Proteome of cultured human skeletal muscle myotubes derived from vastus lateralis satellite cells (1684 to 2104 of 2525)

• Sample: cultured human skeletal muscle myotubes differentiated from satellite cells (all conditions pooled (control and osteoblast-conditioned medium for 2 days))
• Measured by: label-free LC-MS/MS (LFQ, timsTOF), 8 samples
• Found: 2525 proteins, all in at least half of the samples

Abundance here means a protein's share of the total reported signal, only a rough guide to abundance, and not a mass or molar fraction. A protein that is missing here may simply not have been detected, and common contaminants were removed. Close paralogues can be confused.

DTNA [Q9Y4J8]: 83 ppm; NHP2 [Q9NX24]: 83 ppm, seen in 7 of 8; TGOLN2 [O43493]: 83 ppm, seen in 7 of 8; NOC3L [Q8WTT2]: 83 ppm; EIF4B [P23588]: 83 ppm; YME1L1 [Q96TA2]: 83 ppm; ME2 [P23368]: 83 ppm; NMT1 [P30419]: 83 ppm; TMTC3 [Q6ZXV5]: 83 ppm; GHITM [Q9H3K2]: 83 ppm; EIF2AK2 [P19525]: 82 ppm, seen in 7 of 8; MRPL44 [Q9H9J2]: 82 ppm; CARHSP1 [Q9Y2V2]: 82 ppm, seen in 6 of 8; SNX12 [Q9UMY4]: 82 ppm, seen in 7 of 8.
RETREG3 [Q86VR2]: 82 ppm, seen in 5 of 8; CUL3 [Q13618]: 82 ppm; CPOX [P36551]: 82 ppm; RAB35 [Q15286]: 82 ppm; PTGR1 [Q14914]: 82 ppm; ELMOD2 [Q8IZ81]: 81 ppm; TOR1AIP2 [Q8NFQ8]: 81 ppm; NDUFA13 [Q9P0J0]: 81 ppm; TIMM50 [Q3ZCQ8]: 81 ppm; STAT3 [P40763]: 81 ppm; GOSR1 [O95249]: 81 ppm, seen in 6 of 8; CPNE1 [Q99829]: 81 ppm, seen in 7 of 8; DCTN4 [Q9UJW0]: 81 ppm; SLC2A1 [P11166]: 81 ppm.
SRSF10 [O75494]: 80 ppm; VAMP7 [P51809]: 80 ppm; ATP6V1D [Q9Y5K8]: 80 ppm; TACO1 [Q9BSH4]: 80 ppm; PDLIM2 [Q96JY6]: 80 ppm, seen in 7 of 8; DRG1 [Q9Y295]: 80 ppm; DYNC1LI1 [Q9Y6G9]: 80 ppm; NDUFS5 [O43920]: 80 ppm; RPS29 [P62273]: 80 ppm, seen in 6 of 8; SLC4A7 [Q9Y6M7]: 80 ppm, seen in 7 of 8; SLC25A12 [O75746]: 80 ppm; CPM [P14384]: 79 ppm, seen in 6 of 8; NCKAP1 [Q9Y2A7]: 79 ppm; BCKDK [O14874]: 79 ppm.
EPN1 [Q9Y6I3]: 79 ppm, seen in 7 of 8; FKBP1A [P62942]: 79 ppm, seen in 5 of 8; GADD45GIP1 [Q8TAE8]: 79 ppm, seen in 6 of 8; KPNA6/KPNA5 [O60684]: 79 ppm; GMPPB [Q9Y5P6]: 79 ppm; ADSL [P30566]: 79 ppm; DNAJA3 [Q96EY1]: 79 ppm; SH3BGRL [O75368]: 79 ppm, seen in 7 of 8; TSN [Q15631]: 79 ppm; SGTA [O43765]: 78 ppm; TRPV2 [Q9Y5S1]: 78 ppm, seen in 7 of 8; SEC62 [Q99442]: 78 ppm, seen in 7 of 8; NOTCH2 [Q04721]: 78 ppm; TRIOBP [Q9H2D6]: 78 ppm.
CST3 [P01034]: 78 ppm, seen in 7 of 8; AP3M1 [Q9Y2T2]: 78 ppm; SLC35E1 [Q96K37]: 78 ppm; IDH1 [O75874]: 78 ppm; UBQLN2 [Q9UHD9]: 77 ppm; PRPF6 [O94906]: 77 ppm; COPS6 [Q7L5N1]: 77 ppm; CPSF7 [Q8N684]: 77 ppm; SRSF9 [Q13242]: 77 ppm, seen in 7 of 8; LAMA4 [Q16363]: 76 ppm; DBT [P11182]: 76 ppm; MRPS27 [Q92552]: 76 ppm; NPLOC4 [Q8TAT6]: 76 ppm; MRPL13 [Q9BYD1]: 76 ppm.
MICU2 [Q8IYU8]: 76 ppm, seen in 7 of 8; ATOX1 [O00244]: 76 ppm; CHP1 [Q99653]: 76 ppm, seen in 7 of 8; NDUFV3 [P56181]: 76 ppm; UQCRB [P14927]: 75 ppm; SUGP2 [Q8IX01]: 75 ppm; PNPT1 [Q8TCS8]: 75 ppm; NUP58 [Q9BVL2]: 75 ppm, seen in 5 of 8; CARM1 [Q86X55]: 75 ppm; ACIN1 [Q9UKV3]: 75 ppm; CORO6 [Q6QEF8]: 75 ppm; GGCX [P38435]: 75 ppm; MTX1 [Q13505]: 75 ppm, seen in 6 of 8; ITGBL1 [O95965]: 74 ppm.
NUFIP2 [Q7Z417]: 74 ppm; ELOB [Q15370]: 74 ppm; ATXN2 [Q99700]: 74 ppm; AP1M1 [Q9BXS5]: 74 ppm; GNAI3 [P08754]: 74 ppm; ACSF2 [Q96CM8]: 74 ppm, seen in 7 of 8; PIN1 [Q13526]: 74 ppm; MRPL47 [Q9HD33]: 74 ppm, seen in 7 of 8; CORO2B [Q9UQ03]: 74 ppm, seen in 6 of 8; NAGA [P17050]: 74 ppm, seen in 6 of 8; BTF3 [P20290]: 74 ppm; EBNA1BP2 [Q99848]: 73 ppm; ANO10 [Q9NW15]: 73 ppm; LAMTOR2 [Q9Y2Q5]: 73 ppm.
PAPSS2 [O95340]: 73 ppm; SNRPB2 [P08579]: 73 ppm, seen in 7 of 8; P3H3 [Q8IVL6]: 73 ppm; TP53I3 [Q53FA7]: 73 ppm; GPS1 [Q13098]: 73 ppm; PPP1R7 [Q15435]: 72 ppm, seen in 7 of 8; MYO5A [Q9Y4I1]: 72 ppm, seen in 7 of 8; COPS3 [Q9UNS2]: 72 ppm; SLC38A2 [Q96QD8]: 72 ppm; PTDSS1 [P48651]: 72 ppm; FBLN1 [P23142]: 72 ppm, seen in 6 of 8; AP1B1 [Q10567]: 72 ppm, seen in 7 of 8; USP9X [Q93008]: 72 ppm; PPIL1 [Q9Y3C6]: 72 ppm, seen in 7 of 8.
INPPL1 [O15357]: 72 ppm; TMED3 [Q9Y3Q3]: 72 ppm, seen in 6 of 8; LIPA [P38571]: 72 ppm; SUN1 [O94901]: 72 ppm; CSTF3 [Q12996]: 72 ppm; SNRPC [P09234]: 71 ppm, seen in 7 of 8; SEPTIN5 [Q99719]: 71 ppm; ARFGAP3 [Q9NP61]: 71 ppm; PTGES2 [Q9H7Z7]: 71 ppm; MIPEP [Q99797]: 71 ppm, seen in 7 of 8; RANBP1 [P43487]: 71 ppm, seen in 6 of 8; ARMCX1 [Q9P291]: 71 ppm; NBAS [A2RRP1]: 70 ppm; PPM1G [O15355]: 70 ppm, seen in 7 of 8.
CAV3 [P56539]: 70 ppm, seen in 7 of 8; YIF1B [Q5BJH7]: 70 ppm, seen in 5 of 8; TES [Q9UGI8]: 70 ppm; LARP1 [Q6PKG0]: 70 ppm, seen in 7 of 8; NTMT1 [Q9BV86]: 70 ppm, seen in 7 of 8; CPT1A [P50416]: 70 ppm; TOM1 [O60784]: 70 ppm, seen in 7 of 8; UFD1 [Q92890]: 70 ppm, seen in 6 of 8; CAD [P27708]: 70 ppm; EXOC8 [Q8IYI6]: 70 ppm; RANBP2 [P49792]: 70 ppm; STXBP3 [O00186]: 70 ppm; ATP2A1 [O14983]: 70 ppm, seen in 6 of 8; MT-ND5 [P03915]: 70 ppm, seen in 6 of 8.
ACADSB [P45954]: 69 ppm; TIMM8B [Q9Y5J9]: 69 ppm, seen in 6 of 8; QDPR [P09417]: 69 ppm; PDXDC1 [Q6P996]: 69 ppm; VASN [Q6EMK4]: 69 ppm, seen in 6 of 8; EZR [P15311]: 69 ppm, seen in 7 of 8; GOLGA5 [Q8TBA6]: 69 ppm; MRPS18B [Q9Y676]: 69 ppm, seen in 7 of 8; NDRG1 [Q92597]: 69 ppm; NAA10 [P41227]: 69 ppm; NOP16 [Q9Y3C1]: 69 ppm, seen in 7 of 8; SEMA3C [Q99985]: 69 ppm; CPQ [Q9Y646]: 69 ppm, seen in 7 of 8; RABAC1 [Q9UI14]: 69 ppm.
LYRM7 [Q5U5X0]: 68 ppm; RIDA [P52758]: 68 ppm, seen in 6 of 8; BPHL [Q86WA6]: 68 ppm; MRPL45 [Q9BRJ2]: 68 ppm, seen in 7 of 8; WFS1 [O76024]: 68 ppm; STRN3 [Q13033]: 68 ppm; SMPD1 [P17405]: 67 ppm, seen in 7 of 8; ITGA4 [P13612]: 67 ppm; CDC5L [Q99459]: 67 ppm; REXO2 [Q9Y3B8]: 67 ppm, seen in 7 of 8; COA6 [Q5JTJ3]: 67 ppm; SCRN1 [Q12765]: 67 ppm, seen in 7 of 8; JAGN1 [Q8N5M9]: 67 ppm, seen in 6 of 8; SERPINF1 [P36955]: 67 ppm, seen in 6 of 8.
COTL1 [Q14019]: 67 ppm, seen in 7 of 8; MFF [Q9GZY8]: 67 ppm; DTD1 [Q8TEA8]: 67 ppm, seen in 7 of 8; BCKDHA [P12694]: 67 ppm, seen in 7 of 8; OBSL1 [O75147]: 66 ppm; ADA [P00813]: 66 ppm; EHD4 [Q9H223]: 66 ppm; MCCC2 [Q9HCC0]: 66 ppm; SKIC8 [Q9GZS3]: 66 ppm, seen in 7 of 8; MCTS1 [Q9ULC4]: 66 ppm; CKAP5 [Q14008]: 66 ppm; PGAM5 [Q96HS1]: 66 ppm, seen in 7 of 8; SEPHS1 [P49903]: 66 ppm; TNS3 [Q68CZ2]: 66 ppm, seen in 7 of 8.
MAN1B1 [Q9UKM7]: 66 ppm, seen in 7 of 8; DPP7 [Q9UHL4]: 66 ppm; PPP3CA/PPP3CB [Q08209]: 66 ppm; PNPLA6 [Q8IY17]: 66 ppm; ZW10 [O43264]: 66 ppm; AHSA1 [O95433]: 65 ppm; CUL4A [Q13619]: 65 ppm, seen in 7 of 8; CCAR1 [Q8IX12]: 65 ppm; TPBG [Q13641]: 65 ppm, seen in 6 of 8; ANO6 [Q4KMQ2]: 65 ppm; SF3A2 [Q15428]: 65 ppm, seen in 7 of 8; EDIL3 [O43854]: 65 ppm, seen in 6 of 8; CDH15 [P55291]: 65 ppm; RAB22A [Q9UL26]: 65 ppm.
STX5 [Q13190]: 65 ppm; PIGS [Q96S52]: 65 ppm; PEPD [P12955]: 64 ppm, seen in 7 of 8; TGM2 [P21980]: 64 ppm; NPTN [Q9Y639]: 64 ppm; PCOLCE [Q15113]: 64 ppm, seen in 7 of 8; EIF4E [P06730]: 64 ppm, seen in 5 of 8; SART3 [Q15020]: 64 ppm; PLAT [P00750]: 64 ppm; POFUT2 [Q9Y2G5]: 64 ppm; AP3D1 [O14617]: 64 ppm; SMARCC2 [Q8TAQ2]: 64 ppm; RMDN3 [Q96TC7]: 64 ppm; UAP1 [Q16222]: 63 ppm.
RDX [P35241]: 63 ppm; ASS1 [P00966]: 63 ppm, seen in 7 of 8; CD82 [P27701]: 63 ppm, seen in 7 of 8; VTI1B [Q9UEU0]: 63 ppm, seen in 7 of 8; SLC44A2 [Q8IWA5]: 63 ppm, seen in 4 of 8; ABHD10 [Q9NUJ1]: 63 ppm; EFL1 [Q7Z2Z2]: 63 ppm, seen in 7 of 8; ACTR10 [Q9NZ32]: 63 ppm, seen in 7 of 8; NUMB [P49757]: 63 ppm, seen in 6 of 8; VPS4B [O75351]: 63 ppm; MRPL37 [Q9BZE1]: 63 ppm; SARS2 [Q9NP81]: 62 ppm; AUP1 [Q9Y679]: 62 ppm, seen in 7 of 8; GALNS [P34059]: 62 ppm, seen in 7 of 8.
MINPP1 [Q9UNW1]: 62 ppm, seen in 7 of 8; MRPS28 [Q9Y2Q9]: 62 ppm, seen in 7 of 8; MRPL1 [Q9BYD6]: 62 ppm; MPI [P34949]: 62 ppm; DHRS4 [Q9BTZ2]: 62 ppm; EPS8 [Q12929]: 62 ppm, seen in 7 of 8; UBR4 [Q5T4S7]: 62 ppm; CHD4/CHD5 [Q14839]: 62 ppm; METAP2 [P50579]: 62 ppm; CDC42BPB [Q9Y5S2]: 62 ppm, seen in 7 of 8; SPCS3 [P61009]: 61 ppm, seen in 7 of 8; CSTF2/CSTF2T [P33240]: 61 ppm, seen in 7 of 8; PGM3 [O95394]: 61 ppm, seen in 7 of 8; TFAM [Q00059]: 61 ppm, seen in 7 of 8.
PIGT [Q969N2]: 61 ppm, seen in 7 of 8; SELENOM [Q8WWX9]: 61 ppm, seen in 7 of 8; MRPL22 [Q9NWU5]: 61 ppm; SNX9 [Q9Y5X1]: 61 ppm; RAP2B [P61225]: 61 ppm, seen in 7 of 8; STXBP1 [P61764]: 61 ppm; MPST [P25325]: 61 ppm; UBFD1 [O14562]: 60 ppm, seen in 7 of 8; ATAD1 [Q8NBU5]: 60 ppm; ADAM9 [Q13443]: 60 ppm; MYO6 [Q9UM54]: 60 ppm; POLDIP2 [Q9Y2S7]: 60 ppm; XRN2 [Q9H0D6]: 60 ppm; YKT6 [O15498]: 59 ppm, seen in 6 of 8.
BNIP1 [Q12981]: 59 ppm, seen in 6 of 8; PLXNA1 [Q9UIW2]: 59 ppm, seen in 6 of 8; BCAP29 [Q9UHQ4]: 59 ppm; SRPK2/SRPK3/SRPK1 [P78362]: 59 ppm, seen in 6 of 8; DNAJC13 [O75165]: 59 ppm; SNAPIN [O95295]: 59 ppm, seen in 5 of 8; MAPK3 [P27361]: 59 ppm, seen in 7 of 8; FAM98B [Q52LJ0]: 59 ppm, seen in 7 of 8; TRIM25 [Q14258]: 59 ppm; MEAK7 [Q6P9B6]: 59 ppm, seen in 7 of 8; ZFPL1 [O95159]: 58 ppm; ATP6AP2 [O75787]: 58 ppm, seen in 7 of 8; PALMD [Q9NP74]: 58 ppm; TOP1 [P11387]: 58 ppm, seen in 7 of 8.
DHRS7B [Q6IAN0]: 58 ppm; SPAG9 [O60271]: 58 ppm, seen in 7 of 8; PDP1 [Q9P0J1]: 58 ppm; LAMA2 [P24043]: 58 ppm, seen in 7 of 8; NDUFB3 [O43676]: 58 ppm, seen in 7 of 8; PSMB7 [Q99436]: 58 ppm, seen in 7 of 8; RAP1GDS1 [P52306]: 58 ppm; AIDA [Q96BJ3]: 58 ppm, seen in 7 of 8; GALNT1 [Q10472]: 58 ppm; SELENOF [O60613]: 58 ppm, seen in 7 of 8; ETFDH [Q16134]: 58 ppm; GNA13 [Q14344]: 58 ppm, seen in 7 of 8; GDI1 [P60028]: 58 ppm; UBXN4 [Q92575]: 57 ppm, seen in 7 of 8.
GAPVD1 [Q14C86]: 57 ppm; STX4 [Q12846]: 57 ppm; RDH14 [Q9HBH5]: 57 ppm, seen in 6 of 8; FKBP5 [Q13451]: 57 ppm; GPAA1 [O43292]: 57 ppm; PCCA [P05165]: 57 ppm; BRIX1 [Q8TDN6]: 57 ppm; STK24 [Q9Y6E0]: 57 ppm, seen in 7 of 8; SPPL2A [Q8TCT8]: 57 ppm; CTHRC1 [Q96CG8]: 57 ppm, seen in 6 of 8; CELF2 [O95319]: 57 ppm, seen in 7 of 8; OXA1L [Q15070]: 57 ppm, seen in 6 of 8; IDUA [P35475]: 57 ppm; MRPL16 [Q9NX20]: 57 ppm, seen in 5 of 8.
MTX3 [Q5HYI7]: 57 ppm; MYOT [Q9UBF9]: 57 ppm, seen in 5 of 8; MAN2A1 [Q16706]: 56 ppm; CPSF6 [Q16630]: 56 ppm, seen in 7 of 8; NGFR [P08138]: 56 ppm, seen in 7 of 8; SIRT2 [Q8IXJ6]: 56 ppm, seen in 7 of 8; HOOK3 [Q86VS8]: 56 ppm, seen in 6 of 8; MICOS13 [Q5XKP0]: 56 ppm, seen in 6 of 8; SMU1 [Q2TAY7]: 56 ppm; GLA [P06280]: 56 ppm; MAK16 [Q9BXY0]: 56 ppm; CPSF1 [Q10570]: 56 ppm; SGPL1 [O95470]: 56 ppm, seen in 7 of 8; ARFIP1 [P53367]: 55 ppm, seen in 7 of 8.
MAP2K2/MAP2K1 [P36507]: 55 ppm, seen in 6 of 8; DNM2 [P50570]: 55 ppm; NT5DC2 [Q9H857]: 55 ppm; MRPL43 [Q8N983]: 55 ppm, seen in 7 of 8; YTHDF2 [Q9Y5A9]: 55 ppm, seen in 6 of 8; CDC42EP1 [Q00587]: 55 ppm; ODR4 [Q5SWX8]: 55 ppm, seen in 4 of 8; ITGB3 [P05106]: 55 ppm, seen in 6 of 8; ACTL6A [O96019]: 55 ppm; SDF4 [Q9BRK5]: 55 ppm; CHMP6 [Q96FZ7]: 55 ppm, seen in 6 of 8; SEMA7A [O75326]: 55 ppm; MRPS35 [P82673]: 55 ppm, seen in 5 of 8; MOB1A/MOB1B [Q9H8S9]: 55 ppm, seen in 7 of 8.
ARFGEF2/ARFGEF1 [Q9Y6D5]: 55 ppm, seen in 4 of 8; LUM [P51884]: 55 ppm, seen in 7 of 8; SRRM1 [Q8IYB3]: 55 ppm, seen in 7 of 8; EIF4H [Q15056]: 55 ppm, seen in 7 of 8; PDPR [Q8NCN5]: 54 ppm; DDX27 [Q96GQ7]: 54 ppm; PYM1 [Q9BRP8]: 54 ppm, seen in 7 of 8; TRIP11 [Q15643]: 54 ppm, seen in 7 of 8; CDIPT [O14735]: 54 ppm, seen in 7 of 8; BCKDHB [P21953]: 54 ppm; SOAT1 [P35610]: 54 ppm; FTO [Q9C0B1]: 54 ppm; CREG1 [O75629]: 54 ppm, seen in 4 of 8; CNBP [P62633]: 54 ppm.
STAM [Q92783]: 54 ppm, seen in 5 of 8; SLC12A4 [Q9UP95]: 54 ppm, seen in 7 of 8; MPZL1 [O95297]: 54 ppm, seen in 5 of 8; RIC8A [Q9NPQ8]: 54 ppm; COPS5 [Q92905]: 53 ppm, seen in 7 of 8; TSPAN14 [Q8NG11]: 53 ppm, seen in 6 of 8; BCAT1 [P54687]: 53 ppm; HDGFL2 [Q7Z4V5]: 53 ppm, seen in 5 of 8; ICAM1 [P05362]: 53 ppm; PCYT1A/PCYT1B [P49585]: 53 ppm, seen in 7 of 8; BZW2 [Q9Y6E2]: 53 ppm, seen in 5 of 8; TOP2B [Q02880]: 53 ppm, seen in 7 of 8; EIF3J [O75822]: 53 ppm, seen in 6 of 8; SORBS1 [Q9BX66]: 53 ppm, seen in 7 of 8.
MCCC1 [Q96RQ3]: 53 ppm, seen in 7 of 8; ASAH1 [Q13510]: 53 ppm, seen in 6 of 8; DDR2 [Q16832]: 53 ppm; TP53I11 [O14683]: 53 ppm; TBRG4 [Q969Z0]: 52 ppm; DNAJC7 [Q99615]: 52 ppm, seen in 6 of 8; SLC27A1 [Q6PCB7]: 52 ppm; MRPS11 [P82912]: 52 ppm; EFEMP1 [Q12805]: 52 ppm, seen in 7 of 8; SCYL1 [Q96KG9]: 52 ppm; BCAS1 [O75363]: 52 ppm, seen in 7 of 8; CIAPIN1 [Q6FI81]: 52 ppm, seen in 7 of 8; ATXN2L [Q8WWM7]: 52 ppm, seen in 7 of 8; RAD50 [Q92878]: 52 ppm, seen in 7 of 8.
JAK1 [P23458]: 52 ppm, seen in 7 of 8; STX8 [Q9UNK0]: 52 ppm; LIMCH1 [Q9UPQ0]: 52 ppm; MRPS25 [P82663]: 52 ppm; PCCB [P05166]: 51 ppm; UQCRH/UQCRHL [P07919]: 51 ppm, seen in 5 of 8; PNN [Q9H307]: 51 ppm; CAMK2G [Q13555]: 51 ppm, seen in 7 of 8; GOLGA3 [Q08378]: 51 ppm, seen in 7 of 8; OSBP [P22059]: 51 ppm, seen in 7 of 8; TOR1A [O14656]: 51 ppm, seen in 5 of 8; COPZ2 [Q9P299]: 51 ppm, seen in 7 of 8; SCFD2 [Q8WU76]: 51 ppm, seen in 7 of 8; DUT [P33316]: 50 ppm, seen in 7 of 8.
GUK1 [Q16774]: 50 ppm; CEP170 [Q5SW79]: 50 ppm; TJP1 [Q07157]: 50 ppm; RRAGA/RRAGB [Q7L523]: 50 ppm, seen in 5 of 8; PRPF31 [Q8WWY3]: 50 ppm; SYAP1 [Q96A49]: 50 ppm; SRRT [Q9BXP5]: 50 ppm, seen in 7 of 8; ATP1A2 [P50993]: 50 ppm; HDHD5 [Q9BXW7]: 50 ppm, seen in 7 of 8; STAT2 [P52630]: 50 ppm; GSTZ1 [O43708]: 50 ppm, seen in 7 of 8; SACS [Q9NZJ4]: 49 ppm, seen in 6 of 8; EMC3 [Q9P0I2]: 49 ppm, seen in 4 of 8; CCZ1/CCZ1B [P86791]: 49 ppm.
PLEKHA6 [Q9Y2H5]: 49 ppm, seen in 5 of 8; SMC3 [Q9UQE7]: 49 ppm, seen in 4 of 8; PFDN4 [Q9NQP4]: 49 ppm, seen in 5 of 8; SORT1 [Q99523]: 49 ppm; MGAT2 [Q10469]: 49 ppm; NFIC [P08651]: 49 ppm, seen in 7 of 8; VPS45 [Q9NRW7]: 49 ppm; DDAH1 [O94760]: 49 ppm; ALG9 [Q9H6U8]: 48 ppm, seen in 7 of 8; MRPS15 [P82914]: 48 ppm; MAT2B [Q9NZL9]: 48 ppm, seen in 5 of 8; TMX4 [Q9H1E5]: 48 ppm, seen in 7 of 8; MRPL14 [Q6P1L8]: 48 ppm, seen in 6 of 8; CHMP5 [Q9NZZ3]: 48 ppm, seen in 5 of 8.
SCAMP4 [Q969E2]: 48 ppm, seen in 4 of 8; DHX29 [Q7Z478]: 48 ppm; DNAJC11 [Q9NVH1]: 48 ppm, seen in 7 of 8; RAB11FIP5 [Q9BXF6]: 48 ppm; ZFR [Q96KR1]: 48 ppm; SERPINB1 [P30740]: 48 ppm, seen in 7 of 8; HLA-B [P01889]: 48 ppm, seen in 5 of 8; PPP6C [O00743]: 48 ppm; FYTTD1 [Q96QD9]: 47 ppm; BZW1 [Q7L1Q6]: 47 ppm, seen in 6 of 8; CARS2 [Q9HA77]: 47 ppm, seen in 7 of 8; GMPS [P49915]: 47 ppm; CLIP1 [P30622]: 47 ppm, seen in 7 of 8; RBM28 [Q9NW13]: 47 ppm, seen in 7 of 8.
ABI3BP [Q7Z7G0]: 47 ppm, seen in 7 of 8.